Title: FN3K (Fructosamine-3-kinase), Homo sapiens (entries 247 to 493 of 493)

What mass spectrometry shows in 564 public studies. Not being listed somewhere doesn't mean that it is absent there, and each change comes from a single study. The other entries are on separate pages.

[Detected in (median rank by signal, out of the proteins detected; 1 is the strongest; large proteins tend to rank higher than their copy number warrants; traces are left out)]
• jejunal enteroids: #3400 of 6700 (1 study)
• renal proximal tubular epithelial cells (Homo sapiens with BK polyomavirus): #3600 of 7500 (1 study)
• esophagus: #2900 of 4700 (2 studies, 2200 to 3600)
• pancreatic stroma: #3100 of 5300 (1 study)
• thyroid gland: #2700 of 4100 (2 studies, 2700 to 2800)
• Calu-3 cells: #3700 of 7400 (2 studies, 3100 to 4200)
• HEK293A cells: #2800 of 4400 (1 study)
• metastatic pancreatic ductal adenocarcinoma tumor: #3600 of 7000 (1 study)
• renal proximal tubular epithelial cells: #3700 of 7500 (1 study)
• THP-1 cells: #3500 of 6400 (3 studies, 980 to 3600)
• vertebra bone marrow: #3200 of 5400 (1 study)
• GSC456 glioblastoma stem cells: #3600 of 7000 (1 study)
• NCI-H1568 cells: #3700 of 7200 (1 study)
• Hs 578T cells: #3200 of 5500 (1 study)
• temporal artery: #2800 of 4200 (1 study)
• lung endothelial cells: #4000 of 8500 (1 study)
• SW620 cells: #3600 of 6800 (3 studies, 3400 to 4500)
• patient-derived glioblastoma cells: #2800 of 4100 (1 study)
• iPSC-derived cardiac cells: #3600 of 6800 (1 study)
• ovarian clear cell carcinoma cells: #3400 of 6100 (1 study)
• diffuse intrinsic pontine glioma cells: #2800 of 4100 (1 study)
• bile duct: #3000 of 4600 (1 study)
• SK-OV-3 cells: #3100 of 4900 (1 study)
• KYSE-270 cells: #4100 of 8300 (1 study)
• MRC-5 cells: #3400 of 5900 (1 study)
• A549-ACE2 cells: #3600 of 6300 (1 study)
• cardiac endothelial cells: #4100 of 8400 (1 study)
• Hep3B2.1-7 cells: #3600 of 6600 (1 study)
• 1321N1 cells: #4700 of 11000 (1 study)
• kidney organoids: #3000 of 4200 (1 study)
• HFFF2 cells (Homo sapiens with Human betaherpesvirus 5): #3800 of 6800 (1 study)
• urinary bladder: #3100 of 4600 (1 study)
• NCI-H929 cells: #4300 of 8500 (1 study)
• 2-cell embryo: #3600 of 6100 (1 study)
• MRC-5 cells (Homo sapiens with Simian adenovirus Y25 with Severe acute respiratory syndrome coronavirus 2): #3600 of 5900 (1 study)
• MDA-MB-231 cells: #4100 of 7600 (4 studies, 2800 to 5800)
• SKOV3-IP1 cells: #3700 of 6300 (1 study)
• MDA-MB-468 cells: #4400 of 8800 (2 studies, 3500 to 5200)
• umbilical vein endothelial cells: #3700 of 6200 (2 studies, 3400 to 3900)
• induced pluripotent stem cells: #4200 of 8000 (4 studies, 3700 to 5200)
• mammary xenograft tumor (Homo sapiens with Mus musculus): #4200 of 8100 (1 study)
• gastric cancer cell lines: #4100 of 7500 (1 study)
• blood outgrowth endothelial cells: #4300 of 8300 (1 study)
• A549-ACE2 cells (Homo sapiens with Severe acute respiratory syndrome coronavirus 2): #3700 of 6000 (2 studies, 3400 to 3900)
• SW1990 cells: #4000 of 7000 (1 study)
• valve interstitial cells: #4200 of 7600 (1 study)
• Calu-3 cells (Homo sapiens with Severe acute respiratory syndrome coronavirus 2): #4100 of 7400 (3 studies, 2800 to 4300)
• HUVEC: #4500 of 8900 (2 studies, 4300 to 4800)
• mobilized peripheral blood CD34+ cells: #4400 of 8300 (1 study)
• skin: #3500 of 5300 (2 studies, 3400 to 3700)
• A549 cells: #4000 of 6900 (13 studies, middle half 3000 to 4300)
• sperm: #4000 of 6800 (2 studies, 3000 to 5100)
• SK-N-BE(2) cells: #4000 of 6600 (2 studies, 3700 to 4200)
• testis: #3700 of 5700 (1 study)
• KM12SM cells: #4000 of 6700 (1 study)
• iPSC-derived macrophages: #3600 of 5300 (3 studies, 2500 to 5800)
• KBM-7 cells: #4300 of 7500 (1 study)
• proximal tubular epithelial cells: #4000 of 6400 (1 study)
• LNCaP cells: #4000 of 6600 (3 studies, 3400 to 4100)
• THP-1 macrophages: #4000 of 6300 (2 studies, 3500 to 4400)
• pluripotent stem cells: #3800 of 5600 (1 study)
• MCF10A cells: #4600 of 8400 (2 studies, 4500 to 4800)
• HT-29 cells: #4800 of 9100 (3 studies, 4200 to 5800)
• MCF-7 cells: #4300 of 7200 (5 studies, 3200 to 5100)
• embryonic stem cells: #4800 of 9000 (3 studies, 3100 to 5000)
• HCT116 cells: #4300 of 7000 (4 studies, 4000 to 6000)
• granulosa cells: #3900 of 5700 (1 study)
• dermal microvascular endothelial cells: #4200 of 6700 (2 studies, 4000 to 4400)
• iPSC-derived myoblasts: #3900 of 5700 (1 study)
• synovial fibroblasts: #4000 of 6000 (1 study)
• liver endothelial cells: #4800 of 8400 (1 study)
• THP-1 macrophages (Homo sapiens with Vaccinia virus): #4500 of 7200 (1 study)
• BT-20 cells: #4800 of 8100 (1 study)
• aortic endothelial cells: #5000 of 8600 (1 study)
• A549 cells (Homo sapiens with Simian adenovirus Y25 with Severe acute respiratory syndrome coronavirus 2): #4300 of 6400 (1 study)
• SK-MEL-2 cells: #4800 of 8000 (1 study)
• cultured adipocytes: #4200 of 6000 (1 study)
• Ewing sarcoma cells: #4600 of 7300 (1 study)
• cultured cancer cells: #5000 of 8300 (1 study)
• PSN1 cells: #5200 of 8900 (1 study)
• kidney tubular epithelial cells: #5300 of 9200 (1 study)
• head and neck squamous cell carcinoma tumor: #5300 of 9200 (1 study)
• Huh7 cells (Homo sapiens with SARS coronavirus): #4500 of 6500 (1 study)
• AsPC-1 cells: #4600 of 6700 (1 study)
• brain endothelial cells: #5200 of 8500 (1 study)
• OV81.2 cells: #4800 of 7200 (1 study)
• transplanted colon organoids: #4700 of 6700 (1 study)
• placenta barrier model: #4900 of 7000 (1 study)
• skin organoid epidermis: #4900 of 7100 (1 study)
• NALM-6 cells: #5300 of 8100 (1 study)
• BE(2)-C cells: #5100 of 7400 (1 study)
• SU.86.86 cells: #5300 of 7900 (1 study)
• SW1463 cells: #5500 of 8600 (1 study)
• IMR-90 cells: #5200 of 7500 (1 study)
• lentoid bodies: #5800 of 8700 (1 study)
• D283 Med cells: #6200 of 9600 (1 study)

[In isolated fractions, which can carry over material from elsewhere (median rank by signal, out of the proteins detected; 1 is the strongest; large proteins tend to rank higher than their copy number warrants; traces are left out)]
• red blood cells, membranes: #99 of 1100 (1 study)
• MIHA cells, extracellular vesicles: #310 of 1800 (1 study)
• brain, total lysate: #260 of 1100 (1 study)
• amniotic fluid, extracellular vesicles: #660 of 4100 (2 studies, 640 to 680)
• breast adipose tissue, extracellular vesicles: #500 of 2300 (1 study)
• cerebral cortex, synaptoneurosomes: #830 of 5400 (1 study)
• hippocampus, RIPA buffer extract: #840 of 4200 (1 study)
• brain white matter, myelin: #900 of 4600 (1 study)
• white matter, extracellular vesicles: #830 of 3500 (1 study)
• K562 cells, lysosomal insoluble fraction: #920 of 3600 (1 study)
• K562 cells, lysosomes: #950 of 3700 (1 study)
• spinal cord, synaptoneurosomes: #1200 of 5500 (1 study)
• retina, RIPA buffer extract: #1200 of 4600 (1 study)
• hippocampus, lysis buffer extract: #1100 of 4300 (1 study)
• angular gyrus, sarkosyl-insoluble fraction: #2000 of 7500 (1 study)

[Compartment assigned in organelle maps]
• cytosol: NCI-H2009 cells, SGBS adipocytes, SGBS preadipocytes

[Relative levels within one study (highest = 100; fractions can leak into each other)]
• liver cancer cell lines 100, soft tissue cancer cell lines 95, prostate cancer cell lines 91, pleura cancer cell lines 84, down to haematopoietic and lymphoid cancer cell lines 23
• HCC1187 cells 100, MCF7 cells 65, BT-549 cells 53, HCC1569 cells 44, down to SK-BR-3 cells 31
• MDA-MB-157 cells 100, T47D cells 98, SUM149PT cells 84, HCC1143 cells 70, down to CAL-51 cells 31
• HCC1599 cells 100, HCC2157 cells 100, MDA-MB-453 cells 67, HCC1937 cells 54, down to MDA-MB-231 cells 36
• induced pluripotent stem cells 100, RKO cells 78, HT-29 cells 40
• embryoid bodies 100, foreskin fibroblasts 68, embryonic stem cells 48
• SK-MEL-1 cells 100, G-361 cells 35, SK-MEL-3 cells 31, SH-4 cells 28, down to A375 cells 1
• TT cells 100, COR-L24 cells 95, KYSE-270 cells 36, SU.86.86 cells 16
• HepG2 cells 100, HuH-1 cells 60, HuH-6 cells 32, SNU-182 cells 28, down to PH5CH hepatocytes 9
• K562 cells 100, SK-MEL-2 cells 51, MCF7 cells 41, A431 cells 20, down to SK-MEL-147 cells 14
• PANC-1 cells 100, MIA PaCa-2 cells 84, SW1990 cells 48, AsPC-1 cells 31, down to Panc 10.05 cells 4
• HepG2 cells 100, HuH-1 cells 60, Huh-6 cells 32, SNU-182 cells 28, down to PH5CH-LTm cells 5

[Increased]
• human 22Rv1 prostate cancer cells | PeS-9 (4 µM, 48 h) vs DMSO vehicle | 1.5-fold (n=3)
• human Calu-3 cells | SARS-CoV-2 infection (24 h) vs mock | 1.3-fold (n=3)
• human pluripotent stem cell-derived cardiac organoids | directed maturation protocol vs serum-free protocol | 1.7-fold (n=4)
• human cerebral organoids derived from stem cells | day 70 vs day 0 of differentiation | 1.6-fold (n=4)
• human cerebral organoids derived from stem cells | day 120 vs day 0 of differentiation | 1.7-fold (n=4)
• cortical neurons differentiated from human induced pluripotent stem cells vs neural progenitor cells differentiated from human induced pluripotent stem cells | neurons vs neural progenitor cells | 2-fold (n=6)
• 10-week cortical organoids differentiated from human induced pluripotent stem cells vs human induced pluripotent stem cells (UCLiOO017-A-1 line) | cortical organoids (IDMA medium) vs undifferentiated iPSCs | 34-fold (n=3)
• 10-week cortical organoids differentiated from human induced pluripotent stem cells vs human induced pluripotent stem cells (UCLiOO017-A-1 line) | cortical organoids (BrainPhys medium) vs undifferentiated iPSCs | 23-fold (n=3)
• normal human dermal fibroblasts cultured in vitro | conversion into adipocyte-like cells vs non-converted fibroblasts | 15-fold (n=6)
• human neural stem cells differentiated in culture for 14 days vs human neural stem cells in culture | 14 days of differentiation (PBS) vs undifferentiated | 2.8-fold (n=3)
• adipocytes differentiated in culture from stromal vascular fraction cells of human subcutaneous adipose tissue | rosiglitazone vs solvent control | 4.5-fold (n=7)
• embryoid bodies differentiated from human hi12 iPSCs vs human hi12 induced pluripotent stem cells | embryoid bodies vs iPSCs | 1.4-fold (n=3)
• embryoid bodies differentiated from human H9 embryonic stem cells vs human H9 embryonic stem cells | embryoid body differentiation vs undifferentiated stem cells | 2-fold (n=3)
• embryoid bodies differentiated from human HS980 embryonic stem cells vs human HS980 embryonic stem cells | embryoid body differentiation vs undifferentiated stem cells | 1.7-fold (n=3)
• human HCC827 lung adenocarcinoma cells | gefitinib-resistant HCC827/GR vs parental HCC827 | 10-fold (n=3)
• CD34-positive hematopoietic stem cells from mobilized peripheral blood of healthy donors, expanded in vitro | 14 days on 2D polystyrene vs day 0 | 2.6-fold (n=4)
• CD34-positive hematopoietic stem cells from mobilized peripheral blood of healthy donors, expanded in vitro | 14 days on 3D PDMS scaffolds vs day 0 | 2.5-fold (n=4)
• human induced pluripotent stem cells undergoing hepatogenic differentiation | day 12 of HC3X differentiation vs day 0 undifferentiated | 18-fold (n=4)
• NP-40-soluble fraction of human IMR90 lung fibroblasts | replicative senescent vs proliferative | 1.6-fold (n=4)
• NP-40-soluble fraction of human IMR90 lung fibroblasts | replicative senescent vs proliferative, both ATP-supplemented | 1.8-fold (n=4)
• total lysate of human IMR90 lung fibroblasts | replicative senescent vs proliferative | 1.8-fold (n=4)
• proliferative early-passage human IMR90 lung fibroblasts | DMAG-17 (3 days) vs untreated | 1.8-fold (n=3)
• proliferative early-passage human IMR90 lung fibroblasts | serum starvation (0.01% FBS, 1 day) vs complete medium | 2.3-fold (n=3)
• human IMR90 lung fibroblasts | replicative senescence vs proliferative cells | 2.3-fold (n=4)
• human IMR90 lung fibroblasts | replicative senescence vs proliferative | 1.8-fold (n=4)
• human IMR90 lung fibroblasts | replicative senescence vs proliferative, both treated with 8 uM Bortezomib for 4 h | 2-fold (n=4)
• induced hepatocytes differentiated from human iPSCs in culture vs human induced pluripotent stem cells | induced hepatocytes vs iPSCs, both control | 7.2-fold (n=5)
• human hiPSC-derived Ngn2-induced neurons vs human hiPSCs | Ngn2-induced neurons (18 days) vs hiPSCs | 14-fold (n=2)
• H9 human embryonic stem cells differentiating into induced neurons by NGN2 induction | day 2 vs day 0 of neuronal differentiation | 1.6-fold (n=2)
• H9 human embryonic stem cells differentiating into induced neurons by NGN2 induction | day 4 vs day 0 of neuronal differentiation | 1.6-fold (n=2)
• H9 human embryonic stem cells differentiating into induced neurons by NGN2 induction | day 6 vs day 0 of neuronal differentiation | 1.7-fold (n=2)
• H9 human embryonic stem cells differentiating into induced neurons by NGN2 induction | day 8 vs day 0 of neuronal differentiation | 2.4-fold (n=2); this study has 2 more such comparisons
• human iPSC-derived NGN2-induced glial-free excitatory neurons (igNeurons) differentiated from iPSCs | 9 days of differentiation vs undifferentiated iPSCs | 5.9-fold (n=3)
• human iPSC-derived NGN2-induced glial-free excitatory neurons (igNeurons) differentiated from iPSCs | day 15 vs day 9 of differentiation | 1.7-fold (n=3)
• human iPSC-derived NGN2-induced glial-free excitatory neurons (igNeurons) differentiated from iPSCs | day 40 neurons vs undifferentiated iPSCs | 15-fold (n=3)
• human iPSC-derived cells carrying doxycycline-inducible NGN2, cultured feeder-free | day 7 of neuronal induction vs undifferentiated iPSCs | 3.7-fold (n=3)
• human iPSC-derived cells carrying doxycycline-inducible NGN2, cultured feeder-free | day 14 of neuronal induction vs undifferentiated iPSCs | 5.4-fold (n=3)
• human iPSC-derived cardiomyocytes | day 60 vs day 5 of maturation, wild type | 2.6-fold (n=3)
• human induced pluripotent stem cells differentiated into keratinocytes in culture | day 17 of differentiation vs day 0 | 2.4-fold (n=5)
• human KOLF2.1J iPSCs differentiated into neurons in culture | day 7 of neuronal differentiation vs undifferentiated iPSCs | 2.9-fold (n=5)
• human KOLF2.1J iPSCs differentiated into neurons in culture | day 10 of neuronal differentiation vs undifferentiated iPSCs | 6.1-fold (n=5)
• human KOLF2.1J iPSCs differentiated into neurons in culture | day 14 of neuronal differentiation vs undifferentiated iPSCs | 9.2-fold (n=5)
• human KOLF2.1J iPSCs differentiated into neurons in culture | day 21 of neuronal differentiation vs undifferentiated iPSCs | 10-fold (n=5)
• human KOLF2.1J iPSCs differentiated into neurons in culture | day 28 of neuronal differentiation vs undifferentiated iPSCs | 11-fold (n=5)
• human Ff-I01 iPSCs differentiated into hepatocyte-like cells in 2D culture | day 11 of differentiation vs day 0 iPSCs | 1.6-fold (n=3)
• human Ff-I01 iPSCs differentiated into hepatocyte-like cells in 2D culture | day 13 of differentiation vs day 0 iPSCs | 2.5-fold (n=3)
• human Ff-I01 iPSCs differentiated into hepatocyte-like cells in 2D culture | day 17 of differentiation vs day 0 iPSCs | 2.8-fold (n=2)
• human Ff-I01 iPSCs differentiated into hepatocyte-like cells in 2D culture | day 21 of differentiation vs day 0 iPSCs | 4-fold (n=3)
• human K029A melanoma cells | pitavastatin (24 h) vs DMSO, in BRAF-inhibitor resistant cells | 2.1-fold (n=3)
• human K562 cells with SNORD127 gene inactivated | PMA vs untreated, in SNORD127-inactivated cells | 2.1-fold (n=3)
• human K562 cells with SNORD91A gene inactivated | PMA vs untreated, in SNORD91A-inactivated cells | 1.8-fold (n=4)
• human K562 cells stably transduced with a lentiviral vector | LIN28A overexpression vs empty vector | 1.5-fold (n=3)
• fresh-frozen tumour tissue from patients with liver or bile duct cancers | hepatocellular carcinoma vs intrahepatic cholangiocarcinoma on normal liver | 3.3-fold (n=6)
• WHO grade I meningioma tumour tissue from patients | formalin-fixed paraffin-embedded vs fresh frozen preservation | 1.5-fold (n=8)
• human MP41 uveal melanoma cells expressing Cas9 with a doxycycline-inducible CDS2 sgRNA | doxycycline-induced CDS2 knockout vs DMSO vehicle | 1.7-fold (n=3)
• primary human myotubes differentiated in culture from skeletal muscle myoblasts in serum-free medium | day 10 vs day 1 of differentiation, with IGF1 | 2.7-fold (n=4)
• human NB1 neuroblastoma cells | ALKAL2 with lorlatinib vs ALKAL2 alone, 24 h | 1.3-fold (n=2)
• human NCI-H510 small cell lung cancer cells with doxycycline-inducible ONECUT2 | ONECUT2 induction with doxycycline vs uninduced | 1.7-fold (n=4)
• human PANC-1 pancreatic cancer cells | RMC-7977 (24 h) vs DMSO | 1.5-fold (n=3)
• human PANC-1 pancreatic cancer cells | RMC-7977 (168 h) vs DMSO | 2.1-fold (n=3)
• human PaTu-8902 pancreatic cancer cells | 500 nM brequinar (7 days) vs DMSO | 1.5-fold (n=3)
• human PaTu-8902 pancreatic cancer cells | 5 uM brequinar (7 days) vs DMSO | 2.3-fold (n=3)
• human ReNcell neural stem cells differentiated into neurons | day 3 vs day 0 of neuronal induction, 2D culture | 2-fold (n=2)
• human ReNcell neural stem cells differentiated into neurons | day 8 vs day 0 of neuronal induction, 2D culture | 3.7-fold (n=2)
• human ReNcell neural stem cells differentiated into neurons | day 18 vs day 0 of neuronal induction, 2D culture | 4.4-fold (n=2)
• human ReNcell neural stem cells differentiated into neurons | day 3 vs day 0 of neuronal induction, 3D culture | 2.2-fold (n=2); this study has 2 more such comparisons
• human SH-SY5Y neuroblastoma cells | differentiated vs undifferentiated, wild type | 1.6-fold (n=3)
• human SH-SY5Y neuroblastoma cells | FT671 vs DMSO, undifferentiated | 2.7-fold (n=3)
• human SH-SY5Y neuroblastoma cells | retinoic acid then retinoic acid plus TPA in 3% FBS for 6 days vs undifferentiated | 1.5-fold (n=3)
• human SH-SY5Y neuroblastoma cells | differentiation for 10 days vs undifferentiated, wild type | 1.7-fold (n=3)
• full-thickness skin biopsies from leg wounds of healthy older adults | 2 days after wounding vs 1 day after wounding | 1.3-fold (n=14)
• human pluripotent stem cells differentiating into cerebral organoids | 8 days vs 0 min of differentiation | 1.7-fold (n=4)
• human SW620 colorectal adenocarcinoma cells | Pladienolide B (1.5 nM, 48 h) vs untreated | 1.3-fold (n=3)
• PMA-differentiated human THP-1 macrophages vs human THP-1 cells | PMA-differentiated M0 macrophages vs undifferentiated THP-1 monocytes | 1.6-fold (n=3)
• tissue-engineered human veins | reconditioning with whole blood vs decellularized | 4.3-fold (n=15)

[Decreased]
• extracellular vesicles isolated from human amniotic fluid | term vs second trimester gestation | 8-fold (n=6)
• primary human brain astrocytes cultured from healthy cortical tissue | HIV-1 and SARS-CoV-2 co-infection vs mock | 1.4-fold (n=3)
• human C3A hepatocellular carcinoma cells | 3D culture vs 2D culture | 1.8-fold (n=3)
• microdissected parenchymal regions of pancreas from pancreatic ductal adenocarcinoma patients | neoplastic parenchyma vs histologically healthy acinar parenchyma | 1.6-fold (n=9)
• laser-microdissected epithelial cells from human fallopian tube lesions and high-grade serous carcinoma | STIL vs FOXJ1-negative epithelium | 1.6-fold (n=8)
• human HCCLM3 hepatocellular carcinoma cells | TGFB1 (10 ng/mL, 48 h) vs untreated | 2.3-fold (n=3)
• human HCT116 colorectal cancer cells | BRG1 knockout after 8 months vs early time point | 1.9-fold (n=2)
• 3D spheroids of primary human hepatocytes | serum-free substitute vs fetal bovine serum at seeding, 1 week culture | 1.7-fold (n=4)
• proliferative early-passage human IMR90 lung fibroblasts | Inflachromene (5 days) vs untreated | 1.6-fold (n=3)
• intestinal biopsies (ileum or colon) from newly diagnosed, treatment-naive patients and healthy controls | Crohn's disease vs healthy control | 1.8-fold (n=67)
• human induced pluripotent stem cells differentiated into keratinocytes in culture | passage 0 vs day 17 of differentiation | 3.5-fold (n=5)
• human K029A melanoma cells | chronic BRAF-inhibitor resistant vs parental, both DMSO-treated | 50-fold (n=3)
• human K029A melanoma cells | pitavastatin plus GGPP vs pitavastatin alone, in BRAF-inhibitor resistant cells | 1.3-fold (n=3)
• lysosomes isolated by Lyso-IP from human K562 CRISPRi cells (total lysosomal extract) | ATP6V1E1 knockdown vs non-targeting control | 1.6-fold (n=3)
• human K562 cells | 10-fold excess cysteine vs complete medium (24 h) | 1.5-fold (n=4)
• human KGN granulosa tumor cells | PUM2 siRNA vs non-targeting siRNA | 1.7-fold (n=3)
• formalin-fixed paraffin-embedded kidney explant tissue from humans | diabetic kidney disease vs non-diseased kidney | 1.6-fold (n=5)
• formalin-fixed paraffin-embedded liver tissue from patients with hepatocellular carcinoma | lymphocyte-rich hepatocellular carcinoma vs adjacent normal tissue | 2-fold (n=13)
• early-stage non-small cell lung cancer tumours | squamous cell carcinoma vs adenocarcinoma | 1.4-fold (n=32)
• primary human myotubes differentiated in culture from skeletal muscle myoblasts in serum-free medium | IGF1 supplementation vs none, day 3 of differentiation | 3.3-fold (n=4)
• formalin-fixed paraffin-embedded pancreas tissue from people | pancreatoblastoma vs normal | 2.7-fold (n=9)
• formalin-fixed paraffin-embedded pancreas tissue from people | pancreatic ductal adenocarcinoma vs normal | 2-fold (n=9)
• formalin-fixed paraffin-embedded pancreas tissue from people | pancreatoblastoma vs acinar cell carcinoma | 2.1-fold (n=10)
• human induced pluripotent stem cell-derived retinal pigment epithelium monolayers | 48 h after enzymatic dissociation vs undissociated monolayer | 1.3-fold (n=3)
• human SW620 colorectal adenocarcinoma cells vs human SW480 colorectal adenocarcinoma cells | SW620 vs SW480 cells | 1.3-fold (n=3)
• human U251 glioblastoma cells under continuous temozolomide treatment | temozolomide for 21 days vs untreated | 1.5-fold (n=5)

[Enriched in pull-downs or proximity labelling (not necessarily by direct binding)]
• biotinylated DNA pull-downs from nuclear extracts of human glioblastoma stem cells | IQGAP3 promoter region 1 DNA pull-down vs control pull-down | 9.8-fold (n=2)
• biotinylated DNA pull-downs from nuclear extracts of human glioblastoma stem cells | IQGAP3 promoter region 2 DNA pull-down vs control pull-down | 11-fold (n=2)
• lysates of interferon-treated, differentiated HBV-replicating HepG2H1.3 cells, pulled down with streptavidin beads | single-stranded DNA oligomer 035 pull-down vs beads only | 4.7-fold (n=4)

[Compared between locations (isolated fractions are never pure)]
• Homo sapiens CD4+ T cells | nucleus vs cytosol, resting cells | 4-fold lower (n=3)
• Homo sapiens CD4+ T cells | membrane/organelle fraction vs cytosol, resting cells | 2.5-fold lower (n=3)
• cortical brain tissue of healthy adult humans | isolated cerebral vessels vs bulk cortical tissue | 5.4-fold lower (n=4)
• Homo sapiens | fibroblasts vs iPSCs | 1.5-fold higher (n=3)
• Homo sapiens | foreskin fibroblasts vs H9 embryonic stem cells | 1.3-fold higher (n=3)
• Homo sapiens | HCT116 vs HCT15 cells, both with BSA vehicle | 2.1-fold lower (n=6)
• Homo sapiens | HepG2 cells vs PH5CH hepatocytes | 11-fold higher (n=3)
• Homo sapiens | HT-29 cells vs iPSCs | 2.5-fold lower (n=3)
• Homo sapiens | KURAMOCHI vs OVSAHO cells | 4.2-fold lower (n=6)
• Homo sapiens | liver sinusoidal endothelial cells vs hepatocytes | 9.9-fold lower (n=3)
• human neural stem cells | nucleus vs whole cell input | 1.6-fold higher (n=4)
• human neural stem cells | nucleus vs cytosol | 1.6-fold higher (n=4)
• Homo sapiens | hSYN1::dTomato+ neurons vs SOX2::EGFP+ progenitors at day 40 | 1.4-fold higher (n=3)
• Homo sapiens | hSYN1::dTomato+ neurons vs SOX2::EGFP+ progenitors at day 60 | 1.4-fold higher (n=3)
• Homo sapiens | hSYN1::dTomato+ neurons vs SOX2::EGFP+ progenitors at day 90 | 1.5-fold higher (n=3)
• Homo sapiens | hSYN1::dTomato+ neurons vs SOX2::EGFP+ progenitors at day 120 | 1.4-fold higher (n=3)
• Homo sapiens white matter | purified myelin vs white matter homogenate | 2.1-fold higher (n=2)
• laser-microdissected formalin-fixed post-mortem human brain tissue | white matter vs cortex in control brain | 2-fold higher (n=3)

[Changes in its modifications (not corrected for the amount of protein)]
• Y184 phosphotyrosine (Q9H479): washed blood platelets from healthy adult volunteers | CRP-XL (10 µg/ml, 5 min) vs resting | 1.8-fold higher (n=5)